Paw skin proteome of adult versus adolescent female C57BL/6J mice

Dermis and epidermis from plantar paw skin were compared between female C57BL/6J mice aged 14 weeks (adult) and 3–4 weeks (adolescent). Between these ages mice finish growing, and the skin's connective tissue shifts from rapid building toward maintenance. Proteins were quantified label-free by data-independent acquisition.

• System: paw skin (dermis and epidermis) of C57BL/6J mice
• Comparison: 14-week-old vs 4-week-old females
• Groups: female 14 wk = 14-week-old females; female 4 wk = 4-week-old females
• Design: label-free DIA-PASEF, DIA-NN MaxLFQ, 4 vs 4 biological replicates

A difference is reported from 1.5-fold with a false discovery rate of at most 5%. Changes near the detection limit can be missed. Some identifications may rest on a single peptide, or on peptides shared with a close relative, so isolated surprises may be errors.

Of 7224 proteins compared, 80 were higher and 124 lower in “female 14 wk” than in “female 4 wk”.

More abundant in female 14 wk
Alpha-1B-glycoprotein (A1bg): 7.9×; Indolethylamine N-methyltransferase (Inmt): 6×; Cell growth regulator with EF hand domain protein 1 (Cgref1): 4.9×; Keratin, type II cytoskeletal 6B (Krt6b): 4.6×; Myocilin (Myoc): 3.8×; E3 ubiquitin-protein ligase PPP1R11 (Ppp1r11): 3.3×; Repetin (Rptn): 3.3×; Immunoglobulin kappa constant (Igkc): 3.1×; Leukotriene-B4 omega-hydroxylase 3 (Cyp4f14): 3.1×; CD209 antigen-like protein D (Cd209d): 3×; Retinoid-binding protein 7 (Rbp7): 3×; Ighg1: 2.9×; Carbonic anhydrase 1 (Ca1): 2.8×; Keratin, type I cytoskeletal 16 (Krt16): 2.8×; Gm10881: 2.7×; Integrin alpha-X (Itgax): 2.6×; Keratin, type II cytoskeletal 2 oral (Krt76): 2.5×; Low affinity immunoglobulin gamma Fc region receptor II (Fcgr2): 2.4×; Semaphorin-3F (Sema3f): 2.4×; Complement decay-accelerating factor, GPI-anchored (Cd55): 2.3×; Keratin, type II cytoskeletal 6A (Krt6a/Krt6b): 2.3×; Angiopoietin-related protein 7 (Angptl7): 2.3×; Leupaxin (Lpxn): 2.3×; Polyunsaturated fatty acid lipoxygenase ALOX8 (Alox8): 2.3×; Microfibrillar-associated protein 5 (Mfap5): 2.3×; F-box/LRR-repeat protein 4 (Fbxl4): 2.2×; Keratin, type I cytoskeletal 9 (Krt9): 2.2×; Protein lifeguard 3 (Tmbim1): 2.1×; E3 ubiquitin-protein ligase KCMF1 (Kcmf1): 2×.
Syndecan-1 (Sdc1): 2×; Coiled-coil domain-containing protein 12 (Ccdc12): 1.9×; Igh-3: 1.9×; B-cell receptor-associated protein 29 (Bcap29): 1.9×; Gamma-synuclein (Sncg): 1.9×; Rho GDP-dissociation inhibitor 1 (Arhgdia): 1.9×; Mast cell protease 3 (Mcpt3): 1.9×; Tumor protein p53-inducible protein 11 (Trp53i11): 1.8×; Desmoglein-1-beta (Dsg1b/Dsg1c): 1.8×; Centromere protein V (Cenpv): 1.8×; 14-3-3 protein beta/alpha (Ywhab): 1.8×; Gap junction beta-3 protein (Gjb3): 1.8×; Protein-glutamine gamma-glutamyltransferase 5 (Tgm5): 1.8×; Glutathione peroxidase 3 (Gpx3): 1.8×; Sphingolipid delta(4)-desaturase DES1 (Degs1): 1.8×; Keratin, type I cytoskeletal 17 (Krt17): 1.7×; Cysteine and glycine-rich protein 1 (Csrp1): 1.7×; Proteasomal ubiquitin receptor ADRM1 (Adrm1): 1.7×; Filaggrin (Flg): 1.7×; Ladinin-1 (Lad1): 1.7×; C5a anaphylatoxin chemotactic receptor 1 (C5ar1): 1.7×; Keratin, type I cytoskeletal 10 (Krt10): 1.7×; Sodium/glucose cotransporter 1 (Slc5a1): 1.7×; Syndecan-4 (Sdc4): 1.7×; Cytoplasmic dynein 1 intermediate chain 2 (Dync1i2): 1.7×; Pregnancy zone protein (Pzp): 1.7×; Large ribosomal subunit protein uL16 (Rpl10): 1.6×; Branched-chain alpha-ketoacid dehydrogenase kinase (Bckdk): 1.6×; Charged multivesicular body protein 2b (Chmp2b): 1.6×.
Mast cell carboxypeptidase A (Cpa3): 1.6×; 14-3-3 protein gamma (Ywhag): 1.6×; Protein phosphatase 1J (Ppm1j): 1.6×; Fatty acid-binding protein 5 (Fabp5): 1.6×; Calpastatin (Cast): 1.6×; Sodium- and chloride-dependent neutral and basic amino acid transporter B(0+) (Slc6a14): 1.6×; Aromatic-L-amino-acid decarboxylase (Ddc): 1.6×; PDZ domain-containing protein GIPC2 (Gipc2): 1.6×; Eukaryotic translation initiation factor 1A (Eif1a/Eif1ax): 1.6×; Core-binding factor subunit beta (Cbfb): 1.6×; Cellular retinoic acid-binding protein 2 (Crabp2): 1.6×; Receptor-type tyrosine-protein phosphatase C (Ptprc): 1.6×; F-actin-capping protein subunit alpha-2 (Capza2): 1.6×; Eukaryotic translation initiation factor 4E (Eif4e): 1.6×; Ubiquitin-ribosomal protein eS31 fusion protein (Rps27a): 1.6×; Lys-63-specific deubiquitinase BRCC36 (Brcc3): 1.5×; Keratin, type I cytoskeletal 26 (Krt26): 1.5×; Versican core protein (Vcan): 1.5×; 5-oxoprolinase (Oplah): 1.5×; Myosin-9 (Myh9): 1.5×; Epiplakin (Eppk1): 1.5×; Serpin B12 (Serpinb12): 1.5×.

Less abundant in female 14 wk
Collagen alpha-1(XIV) chain (Col14a1): 30×; Keratocan (Kera): 10×; Collagen alpha-1(III) chain (Col3a1): 7.1×; Keratin-associated protein 3-1 (Krtap3-1/Krtap3-2): 6.7×; Glutathione peroxidase 7 (Gpx7): 4.8×; Peptidyl-prolyl cis-trans isomerase FKBP10 (Fkbp10): 4.7×; Prolyl 4-hydroxylase subunit alpha-2 (P4ha2): 4.5×; Procollagen C-endopeptidase enhancer 1 (Pcolce): 4.3×; Keratin-associated protein 6-5 (Krtap6-5): 4.2×; Prolyl 3-hydroxylase 3 (P3h3): 4.2×; SPARC (Sparc): 4.2×; Collagen alpha-2(I) chain (Col1a2): 4.1×; Peptidyl-prolyl cis-trans isomerase FKBP11 (Fkbp11): 4×.
Collagen alpha-1(I) chain (Col1a1): 3.9×; Peptidyl-prolyl cis-trans isomerase C (Ppic): 3.6×; Protein-lysine 6-oxidase (Lox): 3.5×; Serpin H1 (Serpinh1): 3.5×; Inhibitor of nuclear factor kappa-B kinase-interacting protein (Ikbip): 3.5×; Chondroadherin (Chad): 3.4×; Probable glutathione peroxidase 8 (Gpx8): 3.2×; Prolyl 3-hydroxylase 1 (P3h1): 3.2×; ATP synthase F(0) complex subunit a (Mtatp6): 3.2×; Peptidyl-prolyl cis-trans isomerase FKBP7 (Fkbp7): 3.1×; C-type lectin domain family 11 member A (Clec11a): 3.1×; Olfactomedin-like protein 3 (Olfml3): 3.1×; Reticulocalbin-3 (Rcn3): 3×.
Cartilage-associated protein (Crtap): 3×; Prolyl 4-hydroxylase subunit alpha-1 (P4ha1): 3×; Non-histone chromosomal protein HMG-17 (Hmgn2): 3×; Peptidyl-prolyl cis-trans isomerase FKBP9 (Fkbp9): 3×; MARCKS-related protein (Marcksl1): 3×; N-acetylneuraminate lyase (Npl): 2.9×; Large ribosomal subunit protein bL20m (Mrpl20): 2.8×; Coatomer subunit zeta-2 (Copz2): 2.8×; Alpha-crystallin B chain (Cryab): 2.7×; Fatty acid-binding protein, heart (Fabp3): 2.7×; Keratin, type I cuticular Ha3-I (Krt33a/Krt34): 2.6×; Transmembrane protein 263 (Tmem263): 2.6×; Collagen alpha-2(V) chain (Col5a2): 2.6×.
Collagen alpha-1(V) chain (Col5a1): 2.6×; Selenoprotein S (Selenos): 2.5×; Protein disulfide-isomerase A5 (Pdia5): 2.5×; Pigment epithelium-derived factor (Serpinf1): 2.5×; ADAMTS-like protein 4 (Adamtsl4): 2.5×; Procollagen-lysine,2-oxoglutarate 5-dioxygenase 1 (Plod1): 2.4×; Odorant-binding protein 1b (Obp1b): 2.4×; Sterol O-acyltransferase 1 (Soat1): 2.4×; Hydroxymethylglutaryl-CoA synthase, mitochondrial (Hmgcs2): 2.3×; Tetranectin (Clec3b): 2.3×; Fatty acid 2-hydroxylase (Fa2h): 2.2×; Collagen alpha-6(VI) chain (Col6a6): 2.2×; Pyrroline-5-carboxylate reductase 1, mitochondrial (Pycr1/Pycr2): 2.2×.
Mitochondrial 10-formyltetrahydrofolate dehydrogenase (Aldh1l2): 2.2×; Cytosolic endo-beta-N-acetylglucosaminidase (Engase): 2.1×; Myelin basic protein (Mbp): 2.1×; Neuronal membrane glycoprotein M6-b (Gpm6b): 2.1×; Endoplasmic reticulum protein SC65 (P3h4): 2.1×; Acyl carrier protein, mitochondrial (Ndufab1): 2.1×; Insulin-like growth factor 2 mRNA-binding protein 2 (Igf2bp2): 2.1×; Zinc finger and SCAN domain-containing protein 26 (Zscan26): 2×; Lysyl oxidase homolog 1 (Loxl1): 2×; CUGBP Elav-like family member 2 (Celf2): 2×; 3 beta-hydroxysteroid dehydrogenase/Delta 5-->4-isomerase type 1 (Hsd3b1/Hsd3b6): 2×; Ribosome-binding protein 1 (Rrbp1): 2×; Fascin (Fscn1): 2×.
Keratin, type I cytoskeletal 20 (Krt20/Krt32/Krt36/…): 2×; C-type mannose receptor 2 (Mrc2): 2×; CCAAT/enhancer-binding protein beta (Cebpb): 1.9×; Protein disulfide-isomerase-like protein of the testis (Pdilt): 1.9×; Collagen alpha-2(IV) chain (Col4a2): 1.9×; Carboxypeptidase Q (Cpq): 1.9×; Clathrin light chain A (Clta): 1.9×; NADH dehydrogenase [ubiquinone] 1 alpha subcomplex subunit 4-like 2 (Ndufa4l2): 1.9×; 72 kDa type IV collagenase (Mmp2): 1.9×; DNA (cytosine-5)-methyltransferase 3A (Dnmt3a): 1.9×; EGF-containing fibulin-like extracellular matrix protein 2 (Efemp2): 1.8×; Thioredoxin domain-containing protein 5 (Txndc5): 1.8×; Fibroleukin (Fgl2): 1.8×.
Beta-galactosidase-1-like protein (Glb1l): 1.8×; Protein Noxp20 (Fam114a1): 1.8×; Spondin-1 (Spon1): 1.8×; Glycogenin-1 (Gyg1): 1.8×; Diablo IAP-binding mitochondrial protein (Diablo): 1.8×; Protein YIF1A (Yif1a): 1.8×; Immunoglobulin superfamily containing leucine-rich repeat protein (Islr): 1.8×; Beta-galactosidase (Glb1): 1.8×; Coiled-coil domain-containing protein 80 (Ccdc80): 1.8×; Fibroblast growth factor receptor 1 (Fgfr1/Fgfr2/Fgfr3/…): 1.8×; Follistatin-related protein 1 (Fstl1): 1.8×; Peroxidasin homolog (Pxdn): 1.7×; Large ribosomal subunit protein bL17m (Mrpl17): 1.7×.
Retinol-binding protein 1 (Rbp1): 1.7×; Complement component C8 alpha chain (C8a): 1.7×; Angiotensin-converting enzyme (Ace): 1.7×; Peroxisomal membrane protein 4 (Pxmp4): 1.7×; TNFAIP3-interacting protein 1 (Tnip1): 1.7×; Sushi-repeat-containing protein SRPX (Srpx): 1.7×; GDP-fucose protein O-fucosyltransferase 2 (Pofut2): 1.7×; Nucleotide exchange factor SIL1 (Sil1): 1.7×; Protein O-glucosyltransferase 3 (Poglut3): 1.7×; Nucleobindin-2 (Nucb2): 1.7×; Monoglyceride lipase (Mgll): 1.7×; Myelin P2 protein (Pmp2): 1.6×; Complement component C8 beta chain (C8b): 1.6×.
Laminin subunit beta-1 (Lamb1): 1.6×; Scavenger receptor class A member 5 (Scara5): 1.6×; Microtubule-associated protein tau (Mapt): 1.6×; Adipocyte enhancer-binding protein 1 (Aebp1): 1.6×; Carnitine O-acetyltransferase (Crat): 1.6×; Selenoprotein N (Selenon): 1.6×; USP6 N-terminal-like protein (Usp6nl): 1.6×; Cytoskeleton-associated protein 4 (Ckap4): 1.6×; Platelet glycoprotein 4 (Cd36): 1.6×; Trans-L-3-hydroxyproline dehydratase (L3hypdh): 1.6×; Fibronectin type III domain-containing protein 3B (Fndc3b): 1.6×; Phosphoenolpyruvate carboxykinase [GTP], mitochondrial (Pck2): 1.6×; Limbic system-associated membrane protein (Lsamp): 1.6×.
Heat shock 70 kDa protein 12B (Hspa12b): 1.6×; Myelin expression factor 2 (Myef2): 1.6×; Phospholipid phosphatase 3 (Plpp3): 1.6×; Peroxisomal biogenesis factor 3 (Pex3): 1.5×; Enoyl-CoA delta isomerase 2 (Eci2): 1.5×; Embigin (Emb): 1.5×; Trans-Golgi network integral membrane protein 1 (Tgoln1): 1.5×.

Many of the proteins lower in adult skin belong to collagen production and processing: fibrillar collagens I and III, prolyl hydroxylases (P4ha2, P3h1, P3h3), the collagen chaperone Serpinh1, Fkbp10, Crtap, Pcolce and lysyl oxidase. This fits slower dermal matrix synthesis once growth ends. Immunoglobulin kappa and gamma-1 chains are higher in adults, consistent with a maturing antibody repertoire, and stress-associated keratins 6 and 16 also rise.